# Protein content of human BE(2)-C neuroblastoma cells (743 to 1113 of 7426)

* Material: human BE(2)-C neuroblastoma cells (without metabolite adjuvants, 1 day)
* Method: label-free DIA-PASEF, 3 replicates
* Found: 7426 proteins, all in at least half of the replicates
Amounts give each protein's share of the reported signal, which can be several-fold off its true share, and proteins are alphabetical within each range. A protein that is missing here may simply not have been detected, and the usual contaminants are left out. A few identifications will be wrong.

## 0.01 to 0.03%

* ABCB1
* ABCE1
* ABCF1
* ACAA2
* ACADM
* ACIN1
* ACP1
* ACTR2
* ACTR3
* ADAR
* ADH5
* AGK
* AHSA1
* AIMP1
* ALDH1B1
* ALDH1L2
* ALDH7A1
* AP1B1
* AP2A2
* AP2B1
* APMAP
* ARPC3
* ASNS
* ATP5IF1
* ATP6V0A1
* ATP6V1E1
* ATP6V1G1
* ATXN10
* BAZ1B
* BCAT2
* BOLA2
* BRIX1
* BTF3
* BUB3
* BZW1
* CACNA2D1
* CAD
* CAP1
* CARHSP1
* CCDC124
* CCDC71
* CCDC86
* CD47
* CDC42
* CDH2
* CDK1
* CEPT1
* CERS2
* CHD4
* CHD5
* CHORDC1
* CHTOP
* CISD2
* CNBP
* CNN3
* CNTN1
* COPA
* COPB2
* CORO1C
* COX5A
* COX5B
* COX6B1
* CPNE1
* CPSF6
* CRIP1
* CRIP2
* CRKL
* CSDE1
* CTNNA2
* CTTN
* DAD1
* DAP3
* DARS2
* DBH
* DDB1
* DDX1
* DDX18
* DDX24
* DDX39A
* DKC1
* DNAJA2
* DNAJA3
* DNAJC19
* DTD1
* DYNLL1
* EBNA1BP2
* ECHS1
* EDF1
* EIF2S2
* EIF3A
* EIF3B
* EIF3D
* EIF3E
* EIF3F
* EIF3I
* EIF3L
* EIF4B
* ELAVL3
* ELAVL4
* ELOB
* ELOC
* EMG1
* ENAH
* ERLIN2
* ERO1A
* ERP44
* EXOSC4
* FDPS
* FKBP2
* FUBP3
* FUS
* G3BP2
* G6PD
* GAP43
* GHITM
* GLRX3
* GLUD1
* GNAI2
* GNAS
* GNL3
* GNPDA1
* GOT1
* GRHPR
* GSPT1
* GSR
* GSTM2
* GSTO1
* GSTT2B
* H2AX
* HDHD5
* HINT1
* HNRNPF
* HSD17B11
* HSD17B4
* HSPA4L
* IARS2
* IGF2
* IGF2BP3
* IMPDH2
* IPO4
* IQGAP1
* ISOC1
* ITPA
* IVD
* JPT1
* KGD4
* KIF21A
* KIF5A
* KIF5B
* KPNA3
* LANCL1
* LAP3
* LARP1
* LETM1
* LGALS3BP
* LIMA1
* LMNB2
* LSM6
* LUC7L2
* LYN
* MAD2L1
* MANF
* MAP1A
* MAP1LC3B2
* MAP2
* MAPRE1
* MARCKS
* MCCC2
* MCM2
* MCM5
* MCM7
* MCTS1
* MESD
* MGST2
* MKI67
* MRPL11
* MRPL15
* MRPL17
* MRPL19
* MRPL22
* MRPL24
* MRPL3
* MRPL37
* MRPL38
* MRPL39
* MRPL41
* MRPL50
* MRPS23
* MRPS27
* MRPS28
* MRPS34
* MRRF
* MRTO4
* MT-CO1
* MTHFD1L
* MTHFD2
* MTREX
* MYBBP1A
* MYG1
* MYL6
* MYL9
* NAA10
* NANS
* NARS1
* NARS2
* NASP
* NAXE
* NCBP1
* NCBP2
* NCLN
* NDUFA10
* NDUFAF3
* NDUFB9
* NDUFS1
* NDUFV1
* NDUFV2
* NHP2
* NIPSNAP2
* NOC2L
* NSDHL
* NSUN2
* NT5DC2
* NT5E
* NUCB1
* NUDT21
* NUDT5
* NUMA1
* OAT
* OXCT1
* PABPN1
* PAFAH1B1
* PCBD1
* PCMT1
* PCYOX1L
* PDAP1
* PDCD11
* PDLIM5
* PFKM
* PFKP
* PGAM5
* PHYHIPL
* PITPNB
* PLOD3
* PPA2
* PPIF
* PPIL1
* PPT1
* PRAF2
* PRMT5
* PSMA2
* PSMA3
* PSMB1
* PSMB2
* PSMB4
* PSMB5
* PSMC1
* PSMC2
* PSMC3
* PSMC5
* PSMD1
* PSMD11
* PSMD12
* PSMD2
* PSMD3
* PSMD8
* PSME3
* PSPC1
* PTGES2
* PTMA
* PTPN1
* PTPRD
* PTPRS
* PUF60
* PWP2
* RAB18
* RAB3B
* RAB6B
* RALB
* RANGAP1
* RBBP4
* RBM28
* RBM8A
* RDH11
* RMDN3
* RNPS1
* RPF2
* RPL36AL
* RPL7L1
* RRP1
* RRP1B
* RTRAF
* S100A6
* SCCPDH
* SCRN1
* SEC13
* SEC23B
* SEPTIN11
* SERPINH1
* SF1
* SF3A1
* SF3A2
* SF3A3
* SH3BP2
* SKP1
* SLC16A1
* SLC7A1
* SMARCA4
* SMC1A
* SMU1
* SNRNP40
* SNX2
* SOD2
* SON
* SORD
* SPNS1
* SPTAN1
* SPTBN1
* SRP68
* SRRM2
* STOM
* STRAP
* SUCLA2
* SUCLG1
* SUGT1
* SUPT16H
* SYNPO2
* SYP
* TALDO1
* TARDBP
* TBCB
* TBL3
* TBRG4
* TIA1
* TIMM23
* TIMM44
* TIMM50
* TLN1
* TM9SF3
* TMED4
* TMED7
* TMEM14C
* TMEM205
* TMEM70
* TOMM70
* TP53BP1
* TPD52L2
* TRA2A
* TRMT10C
* TSFM
* TTLL12
* TXNDC5
* U2SURP
* UBA2
* UFL1
* UMPS
* UQCRB
* UQCRC2
* USP5
* UTP4
* VAPA
* VAPB
* VPS13A
* VPS35
* WDR12
* WDR3
* WDR77
* XPO1
* XPO5
* XRN2
* YARS1
* YTHDF1